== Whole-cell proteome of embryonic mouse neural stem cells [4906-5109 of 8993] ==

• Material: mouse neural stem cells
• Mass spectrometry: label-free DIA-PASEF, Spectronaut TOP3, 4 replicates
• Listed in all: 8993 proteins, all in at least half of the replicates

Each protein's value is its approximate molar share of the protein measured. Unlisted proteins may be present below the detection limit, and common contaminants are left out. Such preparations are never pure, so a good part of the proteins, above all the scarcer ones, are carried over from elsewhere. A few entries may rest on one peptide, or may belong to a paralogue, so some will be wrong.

rank	gene	protein	share (ppm)	known_location
4906	Elovl2	Very long chain fatty acid elongase 2	25	endoplasmic reticulum
4907	Jmy	Junction-mediating and -regulatory protein	24	nucleus and cytoplasmic vesicle
4908	Tpp1	Tripeptidyl-peptidase 1	24	lysosome and melanosome
4909	Capn15	Calpain-15	24	
4910	Pyroxd1	Pyridine nucleotide-disulfide oxidoreductase domain-containing protein 1	24	nucleus and cytoplasm
4911	Gins3	DNA replication complex GINS protein PSF3	24	nucleus and chromosome
4912	Erf	ETS domain-containing transcription factor ERF	24	nucleus
4913	Slc7a6	Y+L amino acid transporter 2	24	cell membrane
4914	Xirp2	Xin actin-binding repeat-containing protein 2	24	cell junction
4915	Gca	Grancalcin	24	cytoplasm and cytoplasmic granule membrane
4916	Rrp15	RRP15-like protein	24	
4917	Sirt1	NAD-dependent protein deacetylase sirtuin-1	24	nucleus and pml body
4918	Lrrfip1	Leucine-rich repeat flightless-interacting protein 1	24	nucleus and cytoplasm
4919	Tent4b	Terminal nucleotidyltransferase 4B	24	nucleus and nucleolus
4920	Zwilch	Protein zwilch homolog	24	chromosome and centromere
4921	Tnrc18	Trinucleotide repeat-containing gene 18 protein	24	
4922	Eif2ak4	eIF-2-alpha kinase GCN2	24	cytoplasm
4923	Txlng	Gamma-taxilin	24	nucleus and cytoplasm
4924	Pcif1	mRNA (2'-O-methyladenosine-N(6)-)-methyltransferase	24	nucleus
4925	Brd7	Bromodomain-containing protein 7	24	nucleus and chromosome
4926	Gemin7	Gem-associated protein 7	24	nucleus and nucleoplasm
4927	Clspn	Claspin	24	nucleus
4928	Tti2	TELO2-interacting protein 2	24	
4929	Wdr83os	PAT complex subunit Asterix	24	endoplasmic reticulum
4930	Stard7	StAR-related lipid transfer protein 7, mitochondrial	24	mitochondrion
4931	Asxl3	Putative Polycomb group protein ASXL3	24	nucleus
4932	Armt1	Damage-control phosphatase ARMT1	24	
4933	Tut7	Terminal uridylyltransferase 7	24	cytoplasm
4934	Gcfc2	Intron Large complex component GCFC2	24	nucleus and nucleoplasm
4935	Cenpo	Centromere protein O	24	nucleus and chromosome
4936	Pde5a	cGMP-specific 3',5'-cyclic phosphodiesterase	24	
4937	Bcl7a	B-cell CLL/lymphoma 7 protein family member A	24	
4938	Prox2	Prospero homeobox protein 2	24	nucleus
4939	Sfrp2	Secreted frizzled-related protein 2	24	secreted
4940	Adat2	tRNA-specific adenosine deaminase 2	24	
4941	Aldh4a1	Delta-1-pyrroline-5-carboxylate dehydrogenase, mitochondrial	24	mitochondrion
4942	E2f3	Transcription factor E2F3	24	nucleus
4943	Pknox2	Homeobox protein PKNOX2	24	nucleus
4944	Coa7	Cytochrome c oxidase assembly factor 7	24	mitochondrion
4945	Xylb	Xylulose kinase	24	
4946	Bend3	BEN domain-containing protein 3	24	nucleus and nucleolus
4947	Gde1	Glycerophosphodiester phosphodiesterase 1	24	cell membrane and cytoplasmic vesicle membrane
4948	Cltb	Clathrin light chain B	24	cytoplasmic vesicle membrane and membrane
4949	Pxk	PX domain-containing protein kinase-like protein	24	cytoplasm and cell membrane
4950	Zfp37	Zinc finger protein 37	24	nucleus
4951	Wnk3	Serine/threonine-protein kinase WNK3	24	cytoplasm
4952	Ip6k1	Inositol hexakisphosphate kinase 1	24	cytoplasm and nucleus
4953	Arhgdib	Rho GDP-dissociation inhibitor 2	24	cytoplasm and cytosol
4954	Kifbp	KIF-binding protein	24	cytoplasm and cytoskeleton
4955	Tmem223	Transmembrane protein 223	24	mitochondrion
4956	Mrpl55	Large ribosomal subunit protein mL55	24	mitochondrion
4957	Slc1a5	Neutral amino acid transporter B(0)	24	cell membrane and melanosome
4958	Spata13	Spermatogenesis-associated protein 13	24	cytoplasm and cell projection
4959	Dnajc1	DnaJ homolog subfamily C member 1	24	endoplasmic reticulum and nucleus
4960	Ext2	Exostosin-2	24	Golgi and endoplasmic reticulum
4961	Rmdn1	Regulator of microtubule dynamics protein 1	24	cytoplasm and cytoskeleton
4962	Necap2	Adaptin ear-binding coat-associated protein 2	24	cytoplasmic vesicle and clathrin-coated vesicle membrane
4963	Rnd2	Rho-related GTP-binding protein RhoN	24	cytoplasmic vesicle and secretory vesicle
4964	B9d1	B9 domain-containing protein 1	24	cytoplasm and cytoskeleton
4965	Tle4	Transducin-like enhancer protein 4	24	nucleus
4966	Rab3ip	Rab-3A-interacting protein	24	cytoplasm and nucleus
4967	Naa80	N-alpha-acetyltransferase 80	24	cytoplasm and cytosol
4968	Zer1	Protein zer-1 homolog	24	
4969	Ppcs	Phosphopantothenate--cysteine ligase	24	
4970	Gnpnat1	Glucosamine 6-phosphate N-acetyltransferase	24	Golgi and endosome membrane
4971	Bcl11b	B-cell lymphoma/leukemia 11B	24	nucleus
4972	Ripk1	Receptor-interacting serine/threonine-protein kinase 1	24	cytoplasm and cell membrane
4973	Casp9	Caspase-9	24	
4974	Mtmr6	Phosphatidylinositol-3,5-bisphosphate 3-phosphatase MTMR6	24	cytoplasm and endoplasmic reticulum
4975	Acadvl	Very long-chain specific acyl-CoA dehydrogenase, mitochondrial	24	mitochondrion
4976	Asap1	Arf-GAP with SH3 domain, ANK repeat and PH domain-containing protein 1	24	cytoplasm and membrane
4977	Oscp1	Protein OSCP1	24	basal cell membrane
4978	Dennd2a	DENN domain-containing protein 2A	24	cytoplasm and cytoskeleton
4979	Rab11a	Ras-related protein Rab-11A	24	cell membrane and endosome membrane
4980	Nop14	Nucleolar protein 14	24	nucleus and nucleolus
4981	Nr2c2	Nuclear receptor subfamily 2 group C member 2	24	nucleus
4982	Rap2a	Ras-related protein Rap-2a	24	midbody and cell projection
4983	Polr3b	DNA-directed RNA polymerase III subunit RPC2	24	nucleus and cytoplasm
4984	Vat1l	Synaptic vesicle membrane protein VAT-1 homolog-like	24	
4985	Mllt3	Protein AF-9	24	nucleus and chromosome
4986	Cyb5r4	Cytochrome b5 reductase 4	24	endoplasmic reticulum
4987	Nsun6	tRNA (cytosine(72)-C(5))-methyltransferase NSUN6	24	cytoplasm
4988	Asf1b	Histone chaperone ASF1B	24	nucleus and cytoplasm
4989	Srcin1	SRC kinase signaling inhibitor 1	24	cytoplasm and cytoskeleton
4990	Tmem94	Transmembrane protein 94	24	endoplasmic reticulum
4991	Cluap1	Clusterin-associated protein 1	24	cell projection and cilium
4992	Dync2i2	Cytoplasmic dynein 2 intermediate chain 2	24	cytoplasm and cytoskeleton
4993	Rassf1	Ras association domain-containing protein 1	24	cytoplasm and cytoskeleton
4994	Hsdl2	Hydroxysteroid dehydrogenase-like protein 2	24	peroxisome and mitochondrion
4995	Mmadhc	Cobalamin trafficking protein CblD	24	cytoplasm and mitochondrion
4996	Rasip1	Ras-interacting protein 1	24	cytoplasm and perinuclear region
4997	Rab24	Ras-related protein Rab-24	24	cytoplasm and cytosol
4998	Tcf19	Transcription factor 19-like protein	24	nucleus
4999	Map2k5	Dual specificity mitogen-activated protein kinase kinase 5	24	cytoplasm
5000	Rab30	Ras-related protein Rab-30	24	membrane and Golgi
5001	Ppp1r14a	Protein phosphatase 1 regulatory subunit 14A	24	cytoplasm
5002	Cic	Protein capicua homolog	24	nucleus
5003	Znf618	Zinc finger protein 618	24	nucleus and chromosome
5004	Spryd4	SPRY domain-containing protein 4	24	
5005	Elmod2	ELMO domain-containing protein 2	24	
5006	Unc13b	Protein unc-13 homolog B	24	cytoplasm and membrane
5007	Sc5d	Lathosterol oxidase	24	endoplasmic reticulum
5008	Lrrc1	Leucine-rich repeat-containing protein 1	24	cytoplasm and membrane
5009	Med15	Mediator of RNA polymerase II transcription subunit 15	24	cytoplasm and nucleus
5010	Pigb	GPI alpha-1,2-mannosyltransferase 3	24	endoplasmic reticulum
5011	Arfrp1	ADP-ribosylation factor-related protein 1	24	Golgi
5012	Brwd3	Bromodomain and WD repeat-containing protein 3	24	
5013	Rnasek	Ribonuclease kappa	24	endomembrane system and cytoplasmic vesicle
5014	Mki67	Proliferation marker protein Ki-67	23	chromosome and nucleus
5015	Cep57	Centrosomal protein of 57 kDa	23	nucleus and cytoplasm
5016	Glipr2	Golgi-associated plant pathogenesis-related protein 1	23	Golgi
5017	Gmnn	Geminin	23	cytoplasm and nucleus
5018	Zfand6	AN1-type zinc finger protein 6	23	cytoplasm
5019	Gmpr	GMP reductase 1	23	
5020	Rbm45	RNA-binding protein 45	23	cytoplasm and nucleus
5021	Sp3	Transcription factor Sp3	23	nucleus and pml body
5022	Ndufb1	NADH dehydrogenase [ubiquinone] 1 beta subcomplex subunit 1	23	mitochondrion
5023	S100pbp	S100P-binding protein	23	nucleus
5024	Armcx2	Armadillo repeat-containing X-linked protein 2	23	mitochondrion
5025	Rxrb	Retinoic acid receptor RXR-beta	23	nucleus and cytoplasm
5026	Mindy3	Ubiquitin carboxyl-terminal hydrolase MINDY-3	23	nucleus
5027	Mad2l1bp	MAD2L1-binding protein	23	nucleus and nucleoplasm
5028	Wipi2	WD repeat domain phosphoinositide-interacting protein 2	23	preautophagosomal structure membrane
5029	Man1b1	Endoplasmic reticulum mannosyl-oligosaccharide 1,2-alpha-mannosidase	23	endoplasmic reticulum
5030	Rad51c	DNA repair protein RAD51 homolog 3	23	nucleus and cytoplasm
5031	Pikfyve	1-phosphatidylinositol 3-phosphate 5-kinase	23	endosome membrane and early endosome membrane
5032	Nsrp1	Nuclear speckle splicing regulatory protein 1	23	nucleus
5033	Mtmr3	Phosphatidylinositol-3,5-bisphosphate 3-phosphatase MTMR3	23	cytoplasm and cytosol
5034	Trim56	E3 ubiquitin-protein ligase TRIM56	23	cytoplasm
5035	Pex7	Peroxisomal targeting signal 2 receptor	23	cytoplasm and cytosol
5036	Fdxr	NADPH:adrenodoxin oxidoreductase, mitochondrial	23	mitochondrion
5037	Nufip1	FMR1-interacting protein NUFIP1	23	nucleus
5038	Mid1ip1	Mid1-interacting protein 1	23	nucleus and cytoplasm
5039	Atp1a3	Sodium/potassium-transporting ATPase subunit alpha-3	23	cell membrane
5040	Sesn3	Sestrin-3	23	cytoplasm
5041	Lpgat1	Acyl-CoA:lysophosphatidylglycerol acyltransferase 1	23	endoplasmic reticulum
5042	Selenos	Selenoprotein S	23	endoplasmic reticulum and cytoplasm
5043	Znf318	Zinc finger protein 318	23	nucleus
5044	Repin1	DNA-binding protein REPIN1	23	nucleus and cytoplasm
5045	Gpr107	Protein GPR107	23	cell membrane and Golgi
5046	Cdt1	DNA replication factor Cdt1	23	nucleus and chromosome
5047	Aurkb	Aurora kinase B	23	nucleus and chromosome
5048	Slc4a7	Sodium bicarbonate cotransporter 3	23	basolateral cell membrane and apical cell membrane
5049	Atp5if1	ATPase inhibitor, mitochondrial	23	mitochondrion
5050	Pomt1	Protein O-mannosyl-transferase 1	23	endoplasmic reticulum
5051	Itfg1	T-cell immunomodulatory protein	23	secreted and membrane
5052	Cntnap2	Contactin-associated protein-like 2	23	membrane and cell projection
5053	Tmem106b	Transmembrane protein 106B	23	late endosome membrane and lysosome
5054	Asb3	Ankyrin repeat and SOCS box protein 3	23	cytoplasm
5055	Cep97	Centrosomal protein of 97 kDa	23	cytoplasm and cytoskeleton
5056	Tmem256	Transmembrane protein 256	23	membrane
5057	Asb6	Ankyrin repeat and SOCS box protein 6	23	cytoplasm
5058	Wdr19	WD repeat-containing protein 19	23	cell projection and cilium
5059	Rsrp1	Arginine/serine-rich protein 1	23	nucleus
5060	Fam89b	Leucine repeat adapter protein 25	23	cytoplasm and cell projection
5061	Klf13	Krueppel-like factor 13	23	nucleus
5062	Mta3	Metastasis-associated protein MTA3	23	nucleus and cytoplasm
5063	Ppfibp1	Liprin-beta-1	23	cytoplasm and cell cortex
5064	Snx15	Sorting nexin-15	23	cytoplasm and membrane
5065	Dohh	Deoxyhypusine hydroxylase	23	
5066	Tasor	Protein TASOR	23	nucleus and chromosome
5067	Ptrhd1	Putative peptidyl-tRNA hydrolase PTRHD1	23	
5068	Ubtd2	Ubiquitin domain-containing protein 2	23	cytoplasm
5069	Zdhhc13	Palmitoyltransferase ZDHHC13	23	Golgi and cytoplasmic vesicle membrane
5070	Pi4k2a	Phosphatidylinositol 4-kinase type 2-alpha	23	Golgi and membrane raft
5071	Akap8l	A-kinase anchor protein 8-like	23	nucleus and pml body
5072	Hus1	Checkpoint protein HUS1	23	nucleus and cytoplasm
5073	Znf652	Zinc finger protein 652	23	nucleus
5074	Rlig1	RNA ligase 1	23	
5075	Tsen2	tRNA-splicing endonuclease subunit Sen2	23	nucleus and nucleolus
5076	Auh	Methylglutaconyl-CoA hydratase, mitochondrial	23	mitochondrion
5077	Ehd3	EH domain-containing protein 3	23	recycling endosome membrane and cell membrane
5078	P10404	MLV-related proviral Env polyprotein	23	virion membrane and cell membrane
5079	Foxp1	Forkhead box protein P1	23	nucleus
5080	Vps33a	Vacuolar protein sorting-associated protein 33A	23	cytoplasmic vesicle and late endosome membrane
5081	Nars2	Asparaginyl-tRNA synthetase	23	mitochondrion
5082	Cyb5r1	NADH-cytochrome b5 reductase 1	23	membrane
5083	Igdcc4	Immunoglobulin superfamily DCC subclass member 4	23	cell membrane
5084	Inpp1	Inositol polyphosphate 1-phosphatase	23	
5085	Cdr2l	Cerebellar degeneration-related protein 2-like	23	
5086	Taf6	Transcription initiation factor TFIID subunit 6	23	nucleus
5087	Rdh14	Retinol dehydrogenase 14	23	
5088	Comtd1	Catechol O-methyltransferase domain-containing protein 1	23	membrane
5089	Wdr62	WD repeat-containing protein 62	23	nucleus and cytoplasm
5090	Bsdc1	BSD domain-containing protein 1	23	
5091	Kansl2	KAT8 regulatory NSL complex subunit 2	23	nucleus and mitochondrion
5092	Vcpkmt	Protein N-lysine methyltransferase METTL21D	23	cytoplasm
5093	C2cd2	C2 domain-containing protein 2	23	membrane
5094	Ikbkb	Inhibitor of nuclear factor kappa-B kinase subunit beta	23	cytoplasm and nucleus
5095	Abcb8	Mitochondrial potassium channel ATP-binding subunit	23	mitochondrion
5096	Tor2a	Torsin-2A	23	endoplasmic reticulum
5097	Cebpzos	Protein CEBPZOS	23	mitochondrion
5098	Tinf2	TERF1-interacting nuclear factor 2	23	nucleus and chromosome
5099	Hdac10	Polyamine deacetylase HDAC10	23	cytoplasm and nucleus
5100	Mrps34	Small ribosomal subunit protein mS34	23	mitochondrion
5101	Tmem19	Transmembrane protein 19	23	membrane
5102	Ankrd10	Ankyrin repeat domain-containing protein 10	23	
5103	Mtg1	Mitochondrial ribosome-associated GTPase 1	23	mitochondrion
5104	Gle1	mRNA export factor GLE1	23	nucleus and cytoplasm
5105	Rbm12b2	RNA-binding protein 12B-B	23	
5106	Washc2	WASH complex subunit 2	23	early endosome membrane and cell membrane
5107	Bbs7	BBSome complex member BBS7	23	cell projection and cilium membrane
5108	Meak7	MTOR-associated protein MEAK7	23	membrane and cytoplasm
5109	Noa1	Nitric oxide-associated protein 1	23	mitochondrion